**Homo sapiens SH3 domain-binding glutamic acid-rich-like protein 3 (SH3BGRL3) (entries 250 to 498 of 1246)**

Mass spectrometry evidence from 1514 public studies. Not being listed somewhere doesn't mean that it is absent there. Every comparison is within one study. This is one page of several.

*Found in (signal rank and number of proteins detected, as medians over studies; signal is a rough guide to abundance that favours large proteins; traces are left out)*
• OCI-AML3 cells	rank 470 of 4300 (3 studies, 300 to 510)
• SK-MEL-239 cells	rank 490 of 4700 (1 study)
• white matter	rank 430 of 3600 (3 studies, 180 to 1900)
• MOLT-16 cells	rank 410 of 3400 (1 study)
• B cells	rank 470 of 4400 (2 studies, 460 to 490)
• U-937 cells	rank 500 of 4900 (7 studies, 170 to 1800)
• HSMM-C3 cells	rank 460 of 4100 (1 study)
• HPDE cells	rank 360 of 2500 (1 study)
• bone marrow mesenchymal stromal cells	rank 500 of 4800 (2 studies, 480 to 520)
• H1792 cells	rank 390 of 2900 (1 study)
• AGS cells	rank 520 of 5300 (3 studies, 400 to 570)
• iPSC-derived dopaminergic neurons	rank 680 of 8800 (1 study)
• skin	rank 360 of 2400 (14 studies, middle half 270 to 680)
• infrarenal aorta	rank 350 of 2300 (1 study)
• HPNE cells	rank 370 of 2600 (2 studies, 200 to 550)
• NCI-H660 cells	rank 710 of 9500 (1 study)
• lung alveoli	rank 300 of 1700 (1 study)
• IMR-32 cells	rank 410 of 3200 (1 study)
• LOUCY cells	rank 440 of 3600 (1 study)
• granulosa cells	rank 470 of 4000 (4 studies, 58 to 760)
• SK-MEL-2 cells	rank 600 of 6600 (1 study)
• HT-29 cells	rank 630 of 7100 (6 studies, 210 to 1100)
• macrophages	rank 450 of 3600 (2 studies, 210 to 690)
• occipital artery	rank 490 of 4200 (1 study)
• oral squamous cell carcinoma	rank 510 of 4600 (1 study)
• choroid plexus organoids	rank 600 of 6300 (1 study)
• HT-1080 cells	rank 540 of 5000 (5 studies, 66 to 2100)
• NLF cells	rank 460 of 3600 (1 study)
• drain fluid	rank 290 of 1500 (1 study)
• MelJuSo cells	rank 540 of 5000 (2 studies, 400 to 680)
• 143B cells	rank 520 of 4500 (1 study)
• exocrine pancreas	rank 640 of 6700 (1 study)
• iPSC-derived cardiomyocytes	rank 620 of 6200 (5 studies, 360 to 2000)
• CCRF-CEM cells	rank 480 of 3600 (1 study)
• MRC-5 cells (Homo sapiens with Simian adenovirus Y25 with Severe acute respiratory syndrome coronavirus 2)	rank 610 of 5900 (1 study)
• endometrial stromal cells	rank 280 of 1300 (1 study)
• GAMG cells	rank 670 of 7000 (2 studies, 430 to 910)
• MM.1S cells	rank 600 of 5600 (8 studies, middle half 370 to 1000)
• subcutaneous adipose tissue	rank 450 of 3100 (4 studies, 250 to 1200)
• MDA-MB-231 cells	rank 550 of 4600 (36 studies, middle half 330 to 1200)
• high-grade glioma	rank 480 of 3500 (2 studies, 280 to 680)
• skin dermal-epidermal junction	rank 250 of 920 (1 study)
• ReN-derived astrocytes	rank 390 of 2300 (1 study)
• N/TERT keratinocytes	rank 560 of 4700 (1 study)
• substantia nigra	rank 570 of 4800 (3 studies, 380 to 2300)
• NB4 cells	rank 570 of 4900 (2 studies, 520 to 620)
• kidney perfusate	rank 140 of 310 (1 study)
• mural thrombus	rank 340 of 1700 (1 study)
• SW1990 cells	rank 690 of 7000 (1 study)
• cartilage chondrocytes	rank 460 of 3100 (1 study)
• vertebra bone marrow	rank 610 of 5400 (1 study)
• pericytes (Homo sapiens with Severe acute respiratory syndrome coronavirus 2)	rank 670 of 6500 (1 study)
• MM6 cells	rank 640 of 5900 (1 study)
• mature scar	rank 310 of 1400 (1 study)
• intestine	rank 400 of 2400 (2 studies, 170 to 640)
• SiHa cells (Homo sapiens with Human papillomavirus type 16)	rank 520 of 3900 (1 study)
• outer foreskin	rank 210 of 600 (1 study)
• pelvis	rank 620 of 5400 (1 study)
• thyroid gland	rank 540 of 4000 (3 studies, 160 to 570)
• gingiva	rank 320 of 1400 (1 study)
• meningioma	rank 310 of 1300 (2 studies, 190 to 420)
• pancreatic ductal adenocarcinoma cells	rank 320 of 1400 (1 study)
• sputum	rank 320 of 1400 (4 studies, 190 to 1400)
• prostate cancer organoids	rank 720 of 7100 (1 study)
• blood neutrophils	rank 510 of 3500 (10 studies, middle half 240 to 560)
• NCI-H2030 cells	rank 650 of 5600 (2 studies, 590 to 710)
• lentoid bodies	rank 810 of 8700 (1 study)
• induced neurons	rank 670 of 5900 (5 studies, 290 to 2400)
• hepatocyte-like cells	rank 500 of 3300 (1 study)
• lymph node	rank 400 of 2000 (1 study)
• SK-OV-3 cells	rank 520 of 3400 (6 studies, 250 to 760)
• KURAMOCHI cells	rank 630 of 5100 (1 study)
• valve interstitial cells	rank 770 of 7600 (1 study)
• trophectoderm stem cells	rank 480 of 3000 (1 study)
• esophagus	rank 670 of 5800 (3 studies, 81 to 1500)
• NCI-H1650 cells	rank 510 of 3300 (1 study)
• HUVEC	rank 690 of 6000 (7 studies, 140 to 1300)
• fibroblasts	rank 730 of 6800 (5 studies, 67 to 1500)
• OKF6/TERT1 cells	rank 580 of 4100 (1 study)
• HFFF2 cells	rank 740 of 6700 (1 study)
• thyroid	rank 400 of 1900 (2 studies, 390 to 400)
• BT-549 cells	rank 690 of 5900 (4 studies, 120 to 2200)
• peripheral blood AML blasts	rank 680 of 5500 (1 study)
• reticulocytes	rank 310 of 1200 (1 study)
• colon	rank 600 of 4300 (9 studies, middle half 110 to 610)
• HEK293A cells	rank 610 of 4400 (1 study)
• MCF10A cells	rank 530 of 3300 (10 studies, middle half 400 to 860)
• buccal epithelial cells	rank 200 of 440 (1 study)
• pancreatic tumor	rank 660 of 5100 (4 studies, 65 to 1600)
• inner foreskin	rank 220 of 580 (1 study)
• hCMEC/D3 cells	rank 690 of 5500 (2 studies, 290 to 1100)
• SD-1 cells	rank 700 of 5700 (1 study)
• colon mucosa	rank 570 of 3700 (4 studies, 520 to 1000)
• SaOS-2 cells	rank 680 of 5400 (2 studies, 450 to 920)
• colorectal tumor	rank 600 of 4000 (5 studies, 300 to 1600)
• pericytes (Homo sapiens with Human immunodeficiency virus 1 with Severe acute respiratory syndrome coronavirus 2)	rank 760 of 6500 (1 study)
• keratinocytes	rank 610 of 4100 (6 studies, 64 to 1800)
• SCC-25 cells	rank 540 of 3300 (1 study)
• fibroblastic foci	rank 430 of 2000 (2 studies, 280 to 570)
• CD4+CCR6+ T cells	rank 680 of 5000 (1 study)
• kidney	rank 530 of 3000 (5 studies, 490 to 1400)
• MDA-MB-415 cells	rank 620 of 4000 (1 study)
• dental pulp	rank 290 of 870 (1 study)
• 451Lu cells	rank 620 of 4000 (1 study)
• esophageal epithelium	rank 490 of 2500 (1 study)
• epithelium overlying fibroblastic foci	rank 500 of 2500 (1 study)
• OVCAR-3 cells	rank 840 of 7300 (3 studies, 320 to 2700)
• T-ALL cells	rank 680 of 4800 (2 studies, 310 to 1100)
• HPAC cells	rank 480 of 2400 (3 studies, 470 to 540)
• Tig120 fibroblasts	rank 580 of 3500 (1 study)
• germinal vesicle oocytes	rank 770 of 6000 (1 study)
• EGI-1 cells	rank 760 of 5800 (1 study)
• adrenal medulla	rank 490 of 2400 (1 study)
• enteroids	rank 800 of 6300 (1 study)
• cancer-associated fibroblasts	rank 820 of 6700 (2 studies, 310 to 1300)
• HCC1937 cells	rank 640 of 4100 (1 study)
• proximal colon	rank 400 of 1600 (1 study)
• NCI-H1975 cells	rank 750 of 5500 (2 studies, 280 to 1200)
• H9 embryonic stem cells	rank 680 of 4600 (1 study)
• saliva (microbial community with Homo sapiens)	rank 340 of 1100 (1 study)
• luminal progenitor cells	rank 780 of 5800 (1 study)
• naive B cells	rank 580 of 3300 (2 studies, 410 to 760)
• HEK293 Flp-In cells	rank 940 of 8400 (1 study)
• glomeruli	rank 640 of 3800 (2 studies, 370 to 900)
• HaCaT cells	rank 590 of 3200 (8 studies, middle half 340 to 960)
• podocytes	rank 510 of 2400 (1 study)
• induced hepatocytes	rank 800 of 5900 (1 study)
• ileum	rank 620 of 3500 (1 study)
• exocrine pancreas parenchyma	rank 520 of 2500 (1 study)
• urinary bladder	rank 590 of 3100 (2 studies, 420 to 760)
• OVSAHO cells	rank 750 of 5000 (1 study)
• ES-2 cells	rank 740 of 4800 (1 study)
• cerebral cortex	rank 730 of 4600 (6 studies, 370 to 2400)
• Capan-2 cells	rank 520 of 2400 (3 studies, 500 to 660)
• SUP-T1 cells	rank 560 of 2700 (2 studies, 270 to 840)
• iPSC-derived microglia	rank 860 of 6500 (3 studies, 350 to 1700)
• anterior lens capsule	rank 790 of 5500 (1 study)
• gastric cancer cell lines	rank 930 of 7500 (1 study)
• epidermis	rank 460 of 1900 (3 studies, 190 to 500)
• SK-N-BE(2)-C cells	rank 750 of 4700 (1 study)
• RPTEC/TERT1 cells	rank 630 of 3300 (2 studies, 570 to 680)
• OPM-2 cells	rank 980 of 8100 (1 study)
• AC16 cells (Homo sapiens with Severe acute respiratory syndrome coronavirus 2)	rank 720 of 4400 (1 study)
• seminal plasma	rank 310 of 780 (1 study)
• MOLM-13 cells	rank 770 of 4800 (4 studies, 460 to 1400)
• brain	rank 760 of 4700 (5 studies, 110 to 2000)
• iPSC-derived cardiomyocyte differentiation culture	rank 730 of 4400 (1 study)
• epidermal keratinocytes	rank 600 of 2900 (3 studies, 48 to 970)
• Huh7 cells (Homo sapiens with Dengue virus)	rank 470 of 1800 (1 study)
• visceral adipose tissue	rank 530 of 2300 (3 studies, 330 to 1000)
• bone marrow reticulocytes	rank 460 of 1700 (1 study)
• mesangial cells	rank 920 of 6800 (1 study)
• SIG-M5 cells	rank 850 of 5800 (1 study)
• PeTa cells	rank 680 of 3700 (1 study)
• adipose tissue mast cells	rank 610 of 3000 (1 study)
• ALL-SIL cells	rank 640 of 3300 (1 study)
• glioblastoma tumor	rank 630 of 3100 (1 study)
• cerebellar white matter	rank 330 of 890 (1 study)
• iPSC-derived endothelial cells	rank 920 of 6700 (1 study)
• brain organoids (Homo sapiens with Oropouche virus)	rank 820 of 5200 (1 study)
• placenta barrier model	rank 950 of 7000 (1 study)
• vertebral bone marrow	rank 320 of 760 (1 study)
• cortex-derived Silk-Ovarioids	rank 280 of 580 (1 study)
• WPMY-1 cells	rank 640 of 3100 (1 study)
• HPB-ALL cells	rank 660 of 3200 (1 study)
• SK-N-SH cells (Homo sapiens with Severe acute respiratory syndrome coronavirus 2)	rank 790 of 4600 (1 study)
• jejunal mucosa	rank 930 of 6400 (1 study)
• LS174T cells	rank 800 of 4700 (2 studies, 330 to 1300)
• SK-MEL-28 cells	rank 980 of 7000 (2 studies, 840 to 1100)
• H1688 cells	rank 550 of 2200 (1 study)
• LGG275 astrocytoma cells	rank 860 of 5300 (1 study)
• transplanted colon organoids	rank 810 of 4700 (1 study)
• skull bone marrow	rank 780 of 4300 (1 study)
• MUTZ-3 cells	rank 770 of 4200 (1 study)
• SK-N-SH cells (Homo sapiens with West Nile virus)	rank 680 of 3200 (1 study)
• HSC-6 cells	rank 680 of 3200 (1 study)
• kidney organoids	rank 750 of 3800 (2 studies, 340 to 1200)
• medulla-derived Silk-Ovarioids	rank 290 of 580 (1 study)
• hippocampus	rank 780 of 4100 (4 studies, 280 to 1500)
• SK-BR-3 cells	rank 810 of 4500 (2 studies, 280 to 1300)
• glioblastoma cells	rank 840 of 4800 (6 studies, 170 to 2300)
• hTERT-BJ-5ta fibroblasts	rank 590 of 2300 (1 study)
• 2-cell embryo	rank 950 of 6100 (1 study)
• cortical neurons	rank 570 of 2200 (1 study)
• Caki-2 cells	rank 700 of 3300 (1 study)
• OV81.2 cells	rank 1000 of 7200 (1 study)
• CFPAC-1 cells	rank 580 of 2200 (2 studies, 560 to 590)
• prostate cancer cells	rank 1000 of 7100 (3 studies, 680 to 2300)
• PC-3 and PC-3M cells	rank 630 of 2600 (1 study)
• HMC3 cells	rank 1100 of 8100 (2 studies, 590 to 1600)
• uterine fluid	rank 610 of 2400 (1 study)
• SKOV3-IP1 cells	rank 980 of 6300 (1 study)
• ovarian tumor	rank 1100 of 7300 (3 studies, 430 to 1400)
• colorectal cancer organoids	rank 840 of 4600 (4 studies, 490 to 3100)
• jejunal enterocytes	rank 980 of 6200 (1 study)
• breast cell lines	rank 600 of 2300 (1 study)
• blood serum	rank 260 of 450 (7 studies, 220 to 360)
• SK-N-SH cells (Homo sapiens with Japanese encephalitis virus)	rank 710 of 3200 (1 study)
• ocular surface	rank 500 of 1600 (1 study)
• Huh7 cells	rank 1100 of 7000 (12 studies, middle half 870 to 1900)
• cytotrophoblast progenitor cells	rank 680 of 2900 (1 study)
• NCI-H292 cells	rank 970 of 6000 (1 study)
• COR-L24 cells	rank 1200 of 8500 (1 study)
• bile duct	rank 860 of 4600 (1 study)
• semen	rank 540 of 1800 (1 study)
• gastric tumor stroma	rank 500 of 1500 (1 study)
• aqueous humor	rank 470 of 1400 (2 studies, 400 to 540)
• DAOY cells	rank 980 of 5900 (2 studies, 640 to 1300)
• differentiated SH-SY5Y cells	rank 460 of 1300 (1 study)
• SH-SY5Y cells	rank 1100 of 7100 (15 studies, middle half 500 to 1600)
• HK-2 cells (Homo sapiens with Severe acute respiratory syndrome coronavirus 2)	rank 840 of 4300 (1 study)
• blood plasma	rank 330 of 650 (10 studies, middle half 230 to 520)
• distal colon	rank 510 of 1600 (1 study)
• Huh7 xenograft tumor (Homo sapiens with Mus musculus)	rank 860 of 4400 (1 study)
• neural stem cell spheroids	rank 660 of 2600 (1 study)
• olfactory mucosa	rank 750 of 3300 (1 study)
• frontal cortex	rank 770 of 3500 (4 studies, 340 to 1400)
• cerebral organoids	rank 990 of 5700 (8 studies, middle half 710 to 1700)
• DLD-1 cells	rank 890 of 4600 (7 studies, 340 to 1200)
• synovial fluid	rank 290 of 490 (1 study)
• cerebellar cortex	rank 370 of 790 (1 study)
• Huh-7 Lunet cells	rank 680 of 2700 (1 study)
• liver sinusoidal endothelial cells	rank 1100 of 6800 (1 study)
• NBL-S cells	rank 820 of 3900 (1 study)
• RD cells	rank 1200 of 7700 (2 studies, 740 to 1600)
• Calu-3 cells (Homo sapiens with Severe acute respiratory syndrome coronavirus 2)	rank 1100 of 7400 (4 studies, 540 to 3400)
• brainstem	rank 840 of 4000 (1 study)
• hTERT RPE-1 cells	rank 1100 of 7100 (3 studies, 83 to 2400)
• HPAF-II cells	rank 820 of 3800 (2 studies, 680 to 960)
• organotypic epidermis	rank 1100 of 6700 (1 study)
• skin tumor	rank 1100 of 6500 (1 study)
• subplate	rank 380 of 830 (1 study)
• temporal artery	rank 870 of 4200 (1 study)
• chorionic villus	rank 350 of 680 (1 study)
• DU145 cells	rank 1100 of 6200 (2 studies, 940 to 1200)
• astrocytes (Homo sapiens with Severe acute respiratory syndrome coronavirus 2)	rank 1000 of 5600 (1 study)
• JHOC-5 cells	rank 1100 of 6900 (2 studies, 1100 to 1200)
• A549-ACE2 cells (Homo sapiens with Severe acute respiratory syndrome-related coronavirus)	rank 1000 of 5700 (1 study)
• honeycomb cyst airway	rank 810 of 3500 (1 study)
• SW620 cells	rank 1100 of 6500 (5 studies, 800 to 1300)
• OE19 cells	rank 770 of 3200 (1 study)
• 1321N1 cells	rank 1400 of 11000 (1 study)
• HCT116 cells	rank 980 of 5100 (32 studies, middle half 770 to 1800)
• small intestine epithelium	rank 410 of 890 (1 study)
• duodenum	rank 500 of 1300 (2 studies, 480 to 520)
• HL-60 cells	rank 930 of 4600 (6 studies, 72 to 3700)
• lymph node perfusate	rank 530 of 1500 (1 study)
• SK-N-SH cells	rank 800 of 3300 (1 study)
• alveoli	rank 520 of 1400 (1 study)